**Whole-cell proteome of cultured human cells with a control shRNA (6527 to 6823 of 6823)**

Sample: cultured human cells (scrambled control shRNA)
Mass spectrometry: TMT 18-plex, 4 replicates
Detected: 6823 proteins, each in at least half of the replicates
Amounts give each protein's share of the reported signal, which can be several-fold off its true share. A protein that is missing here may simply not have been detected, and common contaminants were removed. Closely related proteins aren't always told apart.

RNF19A [0.39 ppm]
GEMIN6 [0.38 ppm]
RRP7A [0.38 ppm]
PRELID3B [0.38 ppm]
IL1RAP [0.38 ppm]
KANK1 [0.38 ppm]
COA8 [0.38 ppm]
MILR1 [0.38 ppm]
CDC7 [0.37 ppm]
PIGN [0.37 ppm]
CIZ1 [0.37 ppm]
LSM11 [0.37 ppm]
ENTPD5 [0.37 ppm]
RNF169 [0.37 ppm]
DNAJC14 [0.37 ppm]
ECSIT [0.37 ppm]
ARID4A [0.37 ppm]
NSA2 [0.36 ppm]
KMT2D [0.36 ppm]
SEMA6B [0.36 ppm]
TNFRSF10B [0.36 ppm]
IL17RA [0.36 ppm]
PTPN6 [0.36 ppm]
NAT14 [0.36 ppm]
ABCC3 [0.36 ppm]
RILP [0.36 ppm]
ZNF687 [0.36 ppm]
ZNF655 [0.36 ppm]
ZNHIT3 [0.36 ppm]
MAN1A1 [0.36 ppm]
NOC3L [0.35 ppm]
ZNF195 [0.35 ppm]
CBX8 [0.35 ppm]
ENG [0.35 ppm]
BCL2L2 [0.35 ppm]
ATXN7L3 [0.34 ppm]
MAML1 [0.34 ppm]
STX17 [0.34 ppm]
TRAPPC10 [0.34 ppm]
PTPN13 [0.34 ppm]
TMEM185B [0.34 ppm]
PCCB [0.34 ppm]
POLI [0.34 ppm]
ARID1B [0.33 ppm]
TIMM10B [0.33 ppm]
SERGEF [0.33 ppm]
SDCCAG8 [0.33 ppm]
ATP7A [0.33 ppm]
SPNS1 [0.33 ppm]
IMP4 [0.33 ppm]
TECPR1 [0.33 ppm]
MB21D2 [0.33 ppm]
VWA8 [0.33 ppm]
TOR3A [0.32 ppm]
AMBRA1 [0.32 ppm]
GINS1 [0.32 ppm]
NDUFB1 [0.32 ppm]
CARD8 [0.32 ppm]
HSD17B7 [0.32 ppm]
PHLPP1 [0.32 ppm]
TTC21B [0.31 ppm]
CCDC117 [0.31 ppm]
USP1 [0.31 ppm]
BMP4 [0.31 ppm]
TESK2 [0.31 ppm]
PRMT2 [0.31 ppm]
MED10 [0.31 ppm]
FLVCR1 [0.31 ppm]
FOXJ3 [0.31 ppm]
HMGXB3 [0.31 ppm]
DDHD2 [0.31 ppm]
POLR1H [0.31 ppm]
FBXO45 [0.31 ppm]
GZF1 [0.3 ppm]
SLC25A36 [0.3 ppm]
ZBTB11 [0.3 ppm]
DUSP11 [0.3 ppm]
RECK [0.3 ppm]
FZD7 [0.3 ppm]
ANKRD39 [0.3 ppm]
BICRA [0.3 ppm]
ADGRA3 [0.3 ppm]
PTMS [0.3 ppm]
GPRC5C [0.3 ppm]
NCK2 [0.29 ppm]
FANCG [0.29 ppm]
STXBP5 [0.29 ppm]
ZFAND5 [0.29 ppm]
TMEM223 [0.29 ppm]
TRAPPC14 [0.29 ppm]
NCOA1 [0.29 ppm]
SETMAR [0.29 ppm]
GAB1 [0.29 ppm]
CNOT8 [0.29 ppm]
P3H4 [0.29 ppm]
CDC25B [0.29 ppm]
PLLP [0.29 ppm]
SPRY1 [0.29 ppm]
KAT2A [0.28 ppm]
KSR1 [0.28 ppm]
BMI1 [0.28 ppm]
RNF115 [0.28 ppm]
DENND5B [0.28 ppm]
MCFD2 [0.28 ppm]
ZNF593 [0.28 ppm]
NT5C3B [0.27 ppm]
PDE10A [0.27 ppm]
RHOD [0.27 ppm]
ZFYVE9 [0.27 ppm]
TICAM1 [0.27 ppm]
TSTD2 [0.27 ppm]
GID4 [0.27 ppm]
SGCE [0.27 ppm]
EPB41L5 [0.27 ppm]
HVCN1 [0.27 ppm]
TNRC6A [0.27 ppm]
DUS1L [0.26 ppm]
FKBPL [0.26 ppm]
ZNF428 [0.26 ppm]
PIAS1 [0.26 ppm]
PPCDC [0.26 ppm]
HDAC4 [0.26 ppm]
MMS22L [0.26 ppm]
TMEM63A [0.26 ppm]
ZDHHC20 [0.26 ppm]
ANKRD52 [0.25 ppm]
ORAI3 [0.25 ppm]
SLC25A19 [0.25 ppm]
C1orf21 [0.25 ppm]
RBM18 [0.25 ppm]
FAAP100 [0.25 ppm]
YJU2B [0.25 ppm]
NTAN1 [0.25 ppm]
CPA4 [0.25 ppm]
ST3GAL1 [0.25 ppm]
MRPS21 [0.24 ppm]
ZNF639 [0.24 ppm]
ABHD8 [0.24 ppm]
TSEN15 [0.24 ppm]
SLC35G2 [0.24 ppm]
TTC7B [0.24 ppm]
SLAMF7 [0.24 ppm]
VCPKMT [0.24 ppm]
TULP3 [0.24 ppm]
LARP6 [0.24 ppm]
NARF [0.24 ppm]
CD40 [0.24 ppm]
SPICE1 [0.24 ppm]
UTP23 [0.24 ppm]
ATP8A1 [0.23 ppm]
POLE4 [0.23 ppm]
CLIP4 [0.23 ppm]
PTBP2 [0.23 ppm]
DPF3 [0.23 ppm]
TRIML2 [0.23 ppm]
RPP25 [0.22 ppm]
PANX1 [0.22 ppm]
STK11IP [0.22 ppm]
FAU [0.22 ppm]
ZNF770 [0.22 ppm]
SECISBP2 [0.22 ppm]
FAM169A [0.22 ppm]
FAM200C [0.22 ppm]
MAP2 [0.22 ppm]
MFSD8 [0.22 ppm]
MAF1 [0.22 ppm]
MLLT3 [0.21 ppm]
TAF1 [0.21 ppm]
SMG5 [0.21 ppm]
KIAA0513 [0.21 ppm]
TRAF1 [0.21 ppm]
NDUFAF3 [0.21 ppm]
MEF2A [0.21 ppm]
SZT2 [0.21 ppm]
GPBP1 [0.21 ppm]
AKAP12 [0.2 ppm]
AP4E1 [0.2 ppm]
CEP135 [0.2 ppm]
SMCR8 [0.2 ppm]
SHROOM2 [0.2 ppm]
SGCB [0.2 ppm]
ZHX3 [0.2 ppm]
CLK3 [0.2 ppm]
SLC35E2B [0.2 ppm]
TINAGL1 [0.19 ppm, seen in 3 of 4]
MIS12 [0.19 ppm]
SLC38A4 [0.19 ppm]
CYP2S1 [0.19 ppm]
FBXL19 [0.19 ppm]
CTIF [0.19 ppm]
RECQL4 [0.19 ppm]
LTBP4 [0.19 ppm]
FBXO2 [0.18 ppm]
KLHL25 [0.18 ppm]
PLPP1 [0.18 ppm]
EML1 [0.18 ppm]
ZNF512 [0.18 ppm]
RAI1 [0.18 ppm]
UBXN8 [0.18 ppm]
EIF4EBP2 [0.18 ppm]
NBEAL2 [0.18 ppm]
JADE2 [0.18 ppm]
RPS19BP1 [0.18 ppm]
PTGS1 [0.18 ppm]
TRIM27 [0.18 ppm]
DENND3 [0.18 ppm]
USP28 [0.17 ppm]
EEIG1 [0.17 ppm]
TPRKB [0.17 ppm]
BMP2K [0.17 ppm]
ALS2CL [0.17 ppm]
SLC31A1 [0.17 ppm]
LYRM4 [0.17 ppm]
SORBS2 [0.17 ppm]
MED13L [0.17 ppm]
URB2 [0.17 ppm]
IBTK [0.17 ppm]
PRPF38A [0.17 ppm]
STOML1 [0.16 ppm, seen in 3 of 4]
CACNA2D1 [0.16 ppm]
FAM20C [0.16 ppm]
BRPF3 [0.16 ppm]
GRIP1 [0.15 ppm]
PRUNE1 [0.15 ppm]
LRP11 [0.15 ppm]
FBXO6 [0.15 ppm]
BAG4 [0.15 ppm]
UQCC4 [0.15 ppm]
HMGXB4 [0.15 ppm]
PCGF5 [0.15 ppm]
DPY19L3 [0.15 ppm]
TNIP2 [0.15 ppm]
NAGPA [0.15 ppm]
MCM10 [0.15 ppm, seen in 3 of 4]
SORCS2 [0.14 ppm]
RCC1L [0.14 ppm]
BIRC5 [0.14 ppm]
PLAAT3 [0.14 ppm]
GCHFR [0.14 ppm]
ATG4B [0.14 ppm]
SEPSECS [0.14 ppm]
FHOD3 [0.13 ppm]
PLEKHG3 [0.13 ppm]
POGK [0.13 ppm]
CEP43 [0.13 ppm]
RGL1 [0.13 ppm, seen in 3 of 4]
MLXIP [0.13 ppm, seen in 3 of 4]
ELF1 [0.13 ppm]
POMGNT2 [0.13 ppm]
CLSPN [0.13 ppm]
CELSR1 [0.13 ppm]
ST8SIA4 [0.13 ppm]
PHIP [0.13 ppm]
UBTD2 [0.12 ppm]
ZNF592 [0.12 ppm]
NCOA2 [0.12 ppm, seen in 3 of 4]
DCBLD1 [0.12 ppm]
CD82 [0.12 ppm, seen in 3 of 4]
ARL4C [0.12 ppm]
NFATC2IP [0.12 ppm]
BAHD1 [0.12 ppm, seen in 3 of 4]
GPC6 [0.12 ppm]
RGS12 [0.11 ppm, seen in 3 of 4]
KNOP1 [0.11 ppm, seen in 3 of 4]
WASHC3 [0.11 ppm]
CLN5 [0.11 ppm, seen in 3 of 4]
ASAP3 [0.11 ppm, seen in 3 of 4]
SFT2D1 [0.11 ppm, seen in 3 of 4]
DGCR8 [0.11 ppm]
NAB1 [0.11 ppm]
IFT88 [0.11 ppm]
SERPINB5 [0.11 ppm, seen in 3 of 4]
CACTIN [0.1 ppm, seen in 3 of 4]
P3H3 [0.1 ppm, seen in 3 of 4]
CRTC1 [0.1 ppm, seen in 3 of 4]
RNF126 [0.1 ppm]
FZR1 [0.1 ppm]
NGDN [0.097 ppm, seen in 3 of 4]
ADORA2B [0.093 ppm]
GAREM1 [0.092 ppm]
FBXO28 [0.09 ppm, seen in 3 of 4]
RFX1 [0.09 ppm]
DYRK1A [0.088 ppm, seen in 3 of 4]
EEIG2 [0.088 ppm, seen in 3 of 4]
MKLN1 [0.087 ppm]
FBXO9 [0.083 ppm, seen in 3 of 4]
REPS2 [0.083 ppm]
SVIP [0.08 ppm]
NDUFA2 [0.078 ppm, seen in 2 of 4]
MTHFS [0.078 ppm]
KLF16 [0.076 ppm, seen in 3 of 4]
ZNF618 [0.068 ppm]
NFIX [0.066 ppm]
CCNL1 [0.055 ppm, seen in 3 of 4]
NRSN2 [0.05 ppm, seen in 2 of 4]
ANAPC16 [0.048 ppm, seen in 2 of 4]
SLC30A5 [0.045 ppm, seen in 2 of 4]